## Proteins in human A549-ACE2-TMPRSS2 cells 12 hours after infection with SARS-CoV-2 lineage B [1-239 of 2874]

Human A549 lung adenocarcinoma cells were engineered to express ACE2 and TMPRSS2 so that SARS-CoV-2 can enter them efficiently. They were infected at a multiplicity of one with an early-pandemic lineage B isolate (the Victoria/VIC01 strain) and lysed whole 12 hours later. The study used this strain as the ancestral comparator for the B.1.1.7 (Alpha) variant.

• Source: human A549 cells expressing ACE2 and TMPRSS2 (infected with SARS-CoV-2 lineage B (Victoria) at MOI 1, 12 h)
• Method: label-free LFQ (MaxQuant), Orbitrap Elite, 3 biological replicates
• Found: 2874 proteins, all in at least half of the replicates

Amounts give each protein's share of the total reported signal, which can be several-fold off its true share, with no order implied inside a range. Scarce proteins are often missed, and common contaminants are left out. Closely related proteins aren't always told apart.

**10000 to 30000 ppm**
{"symbol": "ACTB", "accession": "P60709", "protein": "Actin, cytoplasmic 1"}
{"symbol": "ACTN4", "accession": "O43707", "protein": "Alpha-actinin-4"}
{"symbol": "AHNAK", "accession": "Q09666", "protein": "Neuroblast differentiation-associated protein AHNAK"}
{"symbol": "AKR1B10", "accession": "O60218", "protein": "Aldo-keto reductase family 1 member B10"}
{"symbol": "AKR1C1", "accession": "Q04828", "protein": "Aldo-keto reductase family 1 member C1"}
{"symbol": "ALDH1A1", "accession": "P00352", "protein": "Aldehyde dehydrogenase 1A1"}
{"symbol": "ANXA2/ANXA2P2", "accession": "P07355", "protein": "Annexin A2"}
{"symbol": "EEF1A1/EEF1A1P5", "accession": "P68104", "protein": "Elongation factor 1-alpha 1"}
{"symbol": "ENO1", "accession": "P06733", "protein": "Alpha-enolase"}
{"symbol": "FLNA", "accession": "Q60FE5", "protein": "Filamin-A"}
{"symbol": "GAPDH", "accession": "P04406", "protein": "Glyceraldehyde-3-phosphate dehydrogenase"}
{"symbol": "HSP90AA1", "accession": "P07900", "protein": "Heat shock protein HSP 90-alpha"}
{"symbol": "KRT18", "accession": "P05783", "protein": "Keratin, type I cytoskeletal 18"}
{"symbol": "PKM", "accession": "P14618", "protein": "Pyruvate kinase PKM"}
{"symbol": "PLEC", "accession": "Q15149", "protein": "Plectin"}
{"symbol": "TUBA1B", "accession": "P68363", "protein": "Tubulin alpha-1B chain"}
{"symbol": "TUBB4B", "accession": "P68371", "protein": "Tubulin beta-4B chain"}
{"symbol": "VIM", "accession": "P08670", "protein": "Vimentin"}

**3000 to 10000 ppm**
{"gene name": "ACLY", "protein id": "P53396", "name": "ATP-citrate synthase"}
{"gene name": "AKR1B1", "protein id": "P15121", "name": "Aldo-keto reductase family 1 member B1"}
{"gene name": "AKR1C3", "protein id": "P42330", "name": "Aldo-keto reductase family 1 member C3"}
{"gene name": "ALDH3A1", "protein id": "P30838", "name": "Aldehyde dehydrogenase, dimeric NADP-preferring"}
{"gene name": "ALDOA", "protein id": "P04075", "name": "Fructose-bisphosphate aldolase A"}
{"gene name": "ANXA1", "protein id": "P04083", "name": "Annexin A1"}
{"gene name": "ATP5F1B", "protein id": "P06576", "name": "ATP synthase F(1) complex subunit beta, mitochondrial"}
{"gene name": "CFL1", "protein id": "P23528", "name": "Cofilin-1"}
{"gene name": "CLTC", "protein id": "Q00610", "name": "Clathrin heavy chain 1"}
{"gene name": "EEF2", "protein id": "P13639", "name": "Elongation factor 2"}
{"gene name": "EIF4A1", "protein id": "P60842", "name": "Eukaryotic initiation factor 4A-I"}
{"gene name": "FASN", "protein id": "P49327", "name": "Fatty acid synthase"}
{"gene name": "FLNB", "protein id": "O75369", "name": "Filamin-B"}
{"gene name": "G6PD", "protein id": "P11413", "name": "Glucose-6-phosphate 1-dehydrogenase"}
{"gene name": "GPI", "protein id": "P06744", "name": "Glucose-6-phosphate isomerase"}
{"gene name": "GSTP1", "protein id": "P09211", "name": "Glutathione S-transferase P"}
{"gene name": "H2AC20/H2AC18/H2AC14/…", "protein id": "Q16777", "name": "Histone H2A type 2-C"}
{"gene name": "H2BC13/H2BC14/H2BC15/…", "protein id": "Q99880", "name": "Histone H2B type 1-L"}
{"gene name": "H4C1", "protein id": "P62805", "name": "Histone H4"}
{"gene name": "HSP90AB1", "protein id": "P08238", "name": "Heat shock protein HSP 90-beta"}
{"gene name": "HSPA8", "protein id": "P11142", "name": "Heat shock cognate 71 kDa protein"}
{"gene name": "HSPD1", "protein id": "P10809", "name": "60 kDa heat shock protein, mitochondrial"}
{"gene name": "LDHA", "protein id": "P00338", "name": "L-lactate dehydrogenase A chain"}
{"gene name": "LDHB", "protein id": "P07195", "name": "L-lactate dehydrogenase B chain"}
{"gene name": "LMNA", "protein id": "P02545", "name": "Prelamin-A/C"}
{"gene name": "MYH9", "protein id": "P35579", "name": "Myosin-9"}
{"gene name": "NME2", "protein id": "P22392", "name": "Nucleoside diphosphate kinase B"}
{"gene name": "NPM1", "protein id": "P06748", "name": "Nucleophosmin"}
{"gene name": "PFN1", "protein id": "P07737", "name": "Profilin-1"}
{"gene name": "PGD", "protein id": "P52209", "name": "6-phosphogluconate dehydrogenase, decarboxylating"}
{"gene name": "PGK1", "protein id": "P00558", "name": "Phosphoglycerate kinase 1"}
{"gene name": "PPIA", "protein id": "P62937", "name": "Peptidyl-prolyl cis-trans isomerase A"}
{"gene name": "PRDX1", "protein id": "Q06830", "name": "Peroxiredoxin-1"}
{"gene name": "TKT", "protein id": "P29401", "name": "Transketolase"}
{"gene name": "TPI1", "protein id": "P60174", "name": "Triosephosphate isomerase"}
{"gene name": "TUBB", "protein id": "P07437", "name": "Tubulin beta chain"}
{"gene name": "UGDH", "protein id": "O60701", "name": "UDP-glucose 6-dehydrogenase"}
{"gene name": "VCP", "protein id": "P55072", "name": "Transitional endoplasmic reticulum ATPase"}

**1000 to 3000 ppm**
{"gene name": "ACTN1", "accession": "P12814", "protein": "Alpha-actinin-1"}
{"gene name": "AHCY", "accession": "P23526", "protein": "Adenosylhomocysteinase"}
{"gene name": "AHNAK2", "accession": "Q8IVF2", "protein": "Protein AHNAK2"}
{"gene name": "AKR1A1", "accession": "P14550", "protein": "Aldo-keto reductase family 1 member A1"}
{"gene name": "AKR1C2", "accession": "P52895", "protein": "Aldo-keto reductase family 1 member C2"}
{"gene name": "ANXA4", "accession": "P09525", "protein": "Annexin A4"}
{"gene name": "ANXA5", "accession": "P08758", "protein": "Annexin A5"}
{"gene name": "ATIC", "accession": "P31939", "protein": "Bifunctional purine biosynthesis protein ATIC"}
{"gene name": "ATP5F1A", "accession": "P25705", "protein": "ATP synthase F(1) complex subunit alpha, mitochondrial"}
{"gene name": "CANX", "accession": "P27824", "protein": "Calnexin"}
{"gene name": "CAPN2", "accession": "P17655", "protein": "Calpain-2 catalytic subunit"}
{"gene name": "CCT2", "accession": "P78371", "protein": "T-complex protein 1 subunit beta"}
{"gene name": "CCT3", "accession": "P49368", "protein": "T-complex protein 1 subunit gamma"}
{"gene name": "CCT4", "accession": "P50991", "protein": "T-complex protein 1 subunit delta"}
{"gene name": "CCT5", "accession": "P48643", "protein": "T-complex protein 1 subunit epsilon"}
{"gene name": "CCT7", "accession": "Q99832", "protein": "T-complex protein 1 subunit eta"}
{"gene name": "CCT8", "accession": "P50990", "protein": "T-complex protein 1 subunit theta"}
{"gene name": "CSE1L", "accession": "P55060", "protein": "Exportin-2"}
{"gene name": "DDX5", "accession": "P17844", "protein": "Probable ATP-dependent RNA helicase DDX5"}
{"gene name": "DHX9", "accession": "Q08211", "protein": "ATP-dependent RNA helicase A"}
{"gene name": "DPYSL2", "accession": "Q16555", "protein": "Dihydropyrimidinase-related protein 2"}
{"gene name": "DYNC1H1", "accession": "Q14204", "protein": "Cytoplasmic dynein 1 heavy chain 1"}
{"gene name": "EEF1D", "accession": "P29692", "protein": "Elongation factor 1-delta"}
{"gene name": "EEF1G", "accession": "P26641", "protein": "Elongation factor 1-gamma"}
{"gene name": "EIF5A/EIF5AL1", "accession": "P63241", "protein": "Eukaryotic translation initiation factor 5A-1"}
{"gene name": "GANAB", "accession": "Q14697", "protein": "Neutral alpha-glucosidase AB"}
{"gene name": "GDI2", "accession": "P50395", "protein": "Rab GDP dissociation inhibitor beta"}
{"gene name": "H2BC21/H2BC3/H2BC17/…", "accession": "Q16778", "protein": "Histone H2B type 2-E"}
{"gene name": "HMGB1", "accession": "P09429", "protein": "High mobility group protein B1"}
{"gene name": "HNRNPA1/HNRNPA1L2", "accession": "P09651", "protein": "Heterogeneous nuclear ribonucleoprotein A1"}
{"gene name": "HNRNPA2B1", "accession": "P22626", "protein": "Heterogeneous nuclear ribonucleoproteins A2/B1"}
{"gene name": "HNRNPC", "accession": "G3V4C1", "protein": "Heterogeneous nuclear ribonucleoproteins C1/C2"}
{"gene name": "HNRNPK", "accession": "P61978", "protein": "Heterogeneous nuclear ribonucleoprotein K"}
{"gene name": "HNRNPL", "accession": "P14866", "protein": "Heterogeneous nuclear ribonucleoprotein L"}
{"gene name": "HNRNPU", "accession": "Q00839", "protein": "Heterogeneous nuclear ribonucleoprotein U"}
{"gene name": "HSP90B1", "accession": "P14625", "protein": "Endoplasmin"}
{"gene name": "HSPA1B/HSPA1A", "accession": "P0DMV9", "protein": "Heat shock 70 kDa protein 1B"}
{"gene name": "HSPA4", "accession": "P34932", "protein": "Heat shock 70 kDa protein 4"}
{"gene name": "HSPA5", "accession": "P11021", "protein": "Endoplasmic reticulum chaperone BiP"}
{"gene name": "HSPA9", "accession": "P38646", "protein": "Stress-70 protein, mitochondrial"}
{"gene name": "HSPB1", "accession": "P04792", "protein": "Heat shock protein beta-1"}
{"gene name": "HSPE1", "accession": "P61604", "protein": "10 kDa heat shock protein, mitochondrial"}
{"gene name": "IQGAP1", "accession": "P46940", "protein": "Ras GTPase-activating-like protein IQGAP1"}
{"gene name": "ITGB1", "accession": "P05556", "protein": "Integrin beta-1"}
{"gene name": "KPNB1", "accession": "Q14974", "protein": "Importin subunit beta-1"}
{"gene name": "LGALS1", "accession": "P09382", "protein": "Galectin-1"}
{"gene name": "LRPPRC", "accession": "P42704", "protein": "Leucine-rich PPR motif-containing protein, mitochondrial"}
{"gene name": "LRRC59", "accession": "Q96AG4", "protein": "Leucine-rich repeat-containing protein 59"}
{"gene name": "MDH2", "accession": "P40926", "protein": "Malate dehydrogenase, mitochondrial"}
{"gene name": "MSN", "accession": "P26038", "protein": "Moesin"}
{"gene name": "MYOF", "accession": "Q9NZM1", "protein": "Myoferlin"}
{"gene name": "NAP1L1", "accession": "P55209", "protein": "Nucleosome assembly protein 1-like 1"}
{"gene name": "NCL", "accession": "P19338", "protein": "Nucleolin"}
{"gene name": "NQO1", "accession": "P15559", "protein": "NAD(P)H dehydrogenase [quinone] 1"}
{"gene name": "P4HB", "accession": "P07237", "protein": "Protein disulfide-isomerase"}
{"gene name": "PA2G4", "accession": "Q9UQ80", "protein": "Proliferation-associated protein 2G4"}
{"gene name": "PABPC1/PABPC3", "accession": "P11940", "protein": "Polyadenylate-binding protein 1"}
{"gene name": "PCBP1", "accession": "Q15365", "protein": "Poly(rC)-binding protein 1"}
{"gene name": "PDIA6", "accession": "Q15084", "protein": "Protein disulfide-isomerase A6"}
{"gene name": "PFKP", "accession": "Q01813", "protein": "ATP-dependent 6-phosphofructokinase, platelet type"}
{"gene name": "PGAM1", "accession": "P18669", "protein": "Phosphoglycerate mutase 1"}
{"gene name": "PLS3", "accession": "P13797", "protein": "Plastin-3"}
{"gene name": "PPIB", "accession": "P23284", "protein": "Peptidyl-prolyl cis-trans isomerase B"}
{"gene name": "PRDX6", "accession": "P30041", "protein": "Peroxiredoxin-6"}
{"gene name": "PRKDC", "accession": "P78527", "protein": "DNA-dependent protein kinase catalytic subunit"}
{"gene name": "PTBP1", "accession": "P26599", "protein": "Polypyrimidine tract-binding protein 1"}
{"gene name": "PYGB", "accession": "P11216", "protein": "Glycogen phosphorylase, brain form"}
{"gene name": "RACK1", "accession": "P63244", "protein": "Small ribosomal subunit protein RACK1"}
{"gene name": "RAN", "accession": "P62826", "protein": "GTP-binding nuclear protein Ran"}
{"gene name": "RPL10A", "accession": "P62906", "protein": "Large ribosomal subunit protein uL1"}
{"gene name": "RPL12", "accession": "P30050", "protein": "Large ribosomal subunit protein uL11"}
{"gene name": "RPL23", "accession": "P62829", "protein": "Large ribosomal subunit protein uL14"}
{"gene name": "RPL27", "accession": "P61353", "protein": "Large ribosomal subunit protein eL27"}
{"gene name": "RPL4", "accession": "P36578", "protein": "Large ribosomal subunit protein uL4"}
{"gene name": "RPL7", "accession": "P18124", "protein": "Large ribosomal subunit protein uL30"}
{"gene name": "RPL7A", "accession": "P62424", "protein": "Large ribosomal subunit protein eL8"}
{"gene name": "RPLP0/RPLP0P6", "accession": "P05388", "protein": "Large ribosomal subunit protein uL10"}
{"gene name": "RPS13", "accession": "P62277", "protein": "Small ribosomal subunit protein uS15"}
{"gene name": "RPS16", "accession": "P62249", "protein": "Small ribosomal subunit protein uS9"}
{"gene name": "RPS27A/UBC/UBB", "accession": "P62979", "protein": "Ubiquitin-ribosomal protein eS31 fusion protein"}
{"gene name": "RPS3", "accession": "P23396", "protein": "Small ribosomal subunit protein uS3"}
{"gene name": "RPS8", "accession": "P62241", "protein": "Small ribosomal subunit protein eS8"}
{"gene name": "RPSA", "accession": "P08865", "protein": "Small ribosomal subunit protein uS2"}
{"gene name": "S100A4", "accession": "P26447", "protein": "Protein S100-A4"}
{"gene name": "SLC25A6", "accession": "P12236", "protein": "ADP/ATP translocase 3"}
{"gene name": "SLC3A2", "accession": "P08195", "protein": "Amino acid transporter heavy chain SLC3A2"}
{"gene name": "SPTAN1", "accession": "Q13813", "protein": "Spectrin alpha chain, non-erythrocytic 1"}
{"gene name": "SPTBN1", "accession": "Q01082", "protein": "Spectrin beta chain, non-erythrocytic 1"}
{"gene name": "STIP1", "accession": "P31948", "protein": "Stress-induced-phosphoprotein 1"}
{"gene name": "SYNCRIP", "accession": "O60506", "protein": "Heterogeneous nuclear ribonucleoprotein Q"}
{"gene name": "TAGLN2", "accession": "P37802", "protein": "Transgelin-2"}
{"gene name": "TGM2", "accession": "P21980", "protein": "Protein-glutamine gamma-glutamyltransferase 2"}
{"gene name": "TLN1", "accession": "Q9Y490", "protein": "Talin-1"}
{"gene name": "TPM3", "accession": "A0A087WWU8", "protein": "Tropomyosin alpha-3 chain"}
{"gene name": "TXN", "accession": "P10599", "protein": "Thioredoxin"}
{"gene name": "TXNRD1", "accession": "Q16881", "protein": "Thioredoxin reductase 1, cytoplasmic"}
{"gene name": "UBA1", "accession": "P22314", "protein": "Ubiquitin-like modifier-activating enzyme 1"}
{"gene name": "UCHL1", "accession": "P09936", "protein": "Ubiquitin carboxyl-terminal hydrolase isozyme L1"}
{"gene name": "VCL", "accession": "P18206", "protein": "Vinculin"}
{"gene name": "VDAC1", "accession": "P21796", "protein": "Non-selective voltage-gated ion channel VDAC1"}
{"gene name": "XRCC6", "accession": "P12956", "protein": "X-ray repair cross-complementing protein 6"}
{"gene name": "YWHAZ", "accession": "P63104", "protein": "14-3-3 protein zeta/delta"}

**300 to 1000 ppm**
{"symbol": "AARS1", "accession": "P49588", "description": "Alanine--tRNA ligase, cytoplasmic"}
{"symbol": "ARF1/ARF3", "accession": "P84077", "description": "ADP-ribosylation factor 1"}
{"symbol": "ARHGDIA", "accession": "P52565", "description": "Rho GDP-dissociation inhibitor 1"}
{"symbol": "ATP2A2", "accession": "P16615", "description": "Sarcoplasmic/endoplasmic reticulum calcium ATPase 2"}
{"symbol": "BLVRB", "accession": "P30043", "description": "Flavin reductase (NADPH)"}
{"symbol": "C1QBP", "accession": "Q07021", "description": "Complement component 1 Q subcomponent-binding protein, mitochondrial"}
{"symbol": "CACYBP", "accession": "Q9HB71", "description": "Calcyclin-binding protein"}
{"symbol": "CALR", "accession": "P27797", "description": "Calreticulin"}
{"symbol": "CAND1", "accession": "Q86VP6", "description": "Cullin-associated NEDD8-dissociated protein 1"}
{"symbol": "CBR1", "accession": "P16152", "description": "Carbonyl reductase [NADPH] 1"}
{"symbol": "CCT6A", "accession": "P40227", "description": "T-complex protein 1 subunit zeta"}
{"symbol": "CLIC1", "accession": "O00299", "description": "Chloride intracellular channel protein 1"}
{"symbol": "CPS1", "accession": "P31327", "description": "Carbamoyl-phosphate synthase [ammonia], mitochondrial"}
{"symbol": "CSTB", "accession": "P04080", "description": "Cystatin-B"}
{"symbol": "CTSD", "accession": "P07339", "description": "Cathepsin D"}
{"symbol": "DDX21", "accession": "Q9NR30", "description": "Nucleolar RNA helicase 2"}
{"symbol": "DDX3X", "accession": "O00571", "description": "ATP-dependent RNA helicase DDX3X"}
{"symbol": "EEF1B2", "accession": "P24534", "description": "Elongation factor 1-beta"}
{"symbol": "EHD1", "accession": "Q9H4M9", "description": "EH domain-containing protein 1"}
{"symbol": "EIF2S3/EIF2S3B", "accession": "P41091", "description": "Eukaryotic translation initiation factor 2 subunit 3"}
{"symbol": "EIF3A", "accession": "Q14152", "description": "Eukaryotic translation initiation factor 3 subunit A"}
{"symbol": "FKBP4", "accession": "Q02790", "description": "Peptidyl-prolyl cis-trans isomerase FKBP4"}
{"symbol": "G3BP1", "accession": "Q13283", "description": "Ras GTPase-activating protein-binding protein 1"}
{"symbol": "GLRX3", "accession": "O76003", "description": "Glutaredoxin-3"}
{"symbol": "GOT2", "accession": "P00505", "description": "Aspartate aminotransferase, mitochondrial"}
{"symbol": "GSR", "accession": "P00390", "description": "Glutathione reductase, mitochondrial"}
{"symbol": "H1-4", "accession": "P10412", "description": "Histone H1.4"}
{"symbol": "HNRNPH1", "accession": "P31943", "description": "Heterogeneous nuclear ribonucleoprotein H"}
{"symbol": "HNRNPM", "accession": "P52272", "description": "Heterogeneous nuclear ribonucleoprotein M"}
{"symbol": "HSPH1", "accession": "Q92598", "description": "Heat shock protein 105 kDa"}
{"symbol": "IPO7", "accession": "O95373", "description": "Importin-7"}
{"symbol": "KYNU", "accession": "Q16719", "description": "Kynureninase"}
{"symbol": "LTA4H", "accession": "P09960", "description": "Leukotriene A-4 hydrolase"}
{"symbol": "MAP1B", "accession": "P46821", "description": "Microtubule-associated protein 1B"}
{"symbol": "MATR3", "accession": "P43243", "description": "Matrin-3"}
{"symbol": "MDH1", "accession": "P40925", "description": "Malate dehydrogenase, cytoplasmic"}
{"symbol": "MTHFD1", "accession": "P11586", "description": "C-1-tetrahydrofolate synthase, cytoplasmic"}
{"symbol": "MYL12A/MYL12B/MYL9", "accession": "P19105", "description": "Myosin regulatory light chain 12A"}
{"symbol": "NACA", "accession": "Q13765", "description": "Nascent polypeptide-associated complex subunit alpha"}
{"symbol": "NPEPPS", "accession": "P55786", "description": "Puromycin-sensitive aminopeptidase"}
{"symbol": "PARK7", "accession": "Q99497", "description": "Parkinson disease protein 7"}
{"symbol": "PCBP2", "accession": "Q15366", "description": "Poly(rC)-binding protein 2"}
{"symbol": "PCNA", "accession": "P12004", "description": "Proliferating cell nuclear antigen"}
{"symbol": "PDIA3", "accession": "P30101", "description": "Protein disulfide-isomerase A3"}
{"symbol": "PDIA4", "accession": "P13667", "description": "Protein disulfide-isomerase A4"}
{"symbol": "PEBP1", "accession": "P30086", "description": "Phosphatidylethanolamine-binding protein 1"}
{"symbol": "PHB1", "accession": "P35232", "description": "Prohibitin 1"}
{"symbol": "PHB2", "accession": "Q99623", "description": "Prohibitin-2"}
{"symbol": "PPA1", "accession": "Q15181", "description": "Inorganic pyrophosphatase"}
{"symbol": "PPP2R1A", "accession": "P30153", "description": "Serine/threonine-protein phosphatase 2A 65 kDa regulatory subunit A alpha isoform"}
{"symbol": "PRDX3", "accession": "P30048", "description": "Thioredoxin-dependent peroxide reductase, mitochondrial"}
{"symbol": "PSMA7", "accession": "O14818", "description": "Proteasome subunit alpha type-7"}
{"symbol": "PSMD11", "accession": "O00231", "description": "26S proteasome non-ATPase regulatory subunit 11"}
{"symbol": "RPL17", "accession": "P18621", "description": "Large ribosomal subunit protein uL22"}
{"symbol": "RPL22", "accession": "P35268", "description": "Large ribosomal subunit protein eL22"}
{"symbol": "RPL3", "accession": "P39023", "description": "Large ribosomal subunit protein uL3"}
{"symbol": "RPLP2", "accession": "P05387", "description": "Large ribosomal subunit protein P2"}
{"symbol": "RPN1", "accession": "P04843", "description": "Dolichyl-diphosphooligosaccharide--protein glycosyltransferase subunit 1"}
{"symbol": "RPS14", "accession": "P62263", "description": "Small ribosomal subunit protein uS11"}
{"symbol": "RPS17", "accession": "P08708", "description": "Small ribosomal subunit protein eS17"}
{"symbol": "RPS19", "accession": "P39019", "description": "Small ribosomal subunit protein eS19"}
{"symbol": "RPS2", "accession": "P15880", "description": "Small ribosomal subunit protein uS5"}
{"symbol": "RPS25", "accession": "P62851", "description": "Small ribosomal subunit protein eS25"}
{"symbol": "RPS3A", "accession": "P61247", "description": "Small ribosomal subunit protein eS1"}
{"symbol": "RPS4X", "accession": "P62701", "description": "Small ribosomal subunit protein eS4, X isoform"}
{"symbol": "RPS7", "accession": "P62081", "description": "Small ribosomal subunit protein eS7"}
{"symbol": "RPS9", "accession": "P46781", "description": "Small ribosomal subunit protein uS4"}
{"symbol": "RTN4", "accession": "Q9NQC3", "description": "Reticulon-4"}
{"symbol": "SET", "accession": "Q01105", "description": "Protein SET"}
{"symbol": "SFPQ", "accession": "P23246", "description": "Splicing factor, proline- and glutamine-rich"}
{"symbol": "SLC25A3", "accession": "Q00325", "description": "Solute carrier family 25 member 3"}
{"symbol": "SLC25A5", "accession": "P05141", "description": "ADP/ATP translocase 2"}
{"symbol": "SND1", "accession": "Q7KZF4", "description": "Staphylococcal nuclease domain-containing protein 1"}
{"symbol": "SNU13", "accession": "P55769", "description": "NHP2-like protein 1"}
{"symbol": "TALDO1", "accession": "P37837", "description": "Transaldolase"}
{"symbol": "TCP1", "accession": "P17987", "description": "T-complex protein 1 subunit alpha"}
{"symbol": "TUFM", "accession": "P49411", "description": "Elongation factor Tu, mitochondrial"}
{"symbol": "VDAC2", "accession": "P45880", "description": "Non-selective voltage-gated ion channel VDAC2"}
{"symbol": "WDR1", "accession": "O75083", "description": "WD repeat-containing protein 1"}
{"symbol": "XRCC5", "accession": "P13010", "description": "X-ray repair cross-complementing protein 5"}
{"symbol": "YBX1", "accession": "P67809", "description": "Y-box-binding protein 1"}

The most abundant host proteins are the same housekeeping and metabolic proteins that dominate uninfected A549 cells, including the aldo-keto reductases typical of this line. Twelve hours after infection, the bulk host proteome still looks like that of the parent cells.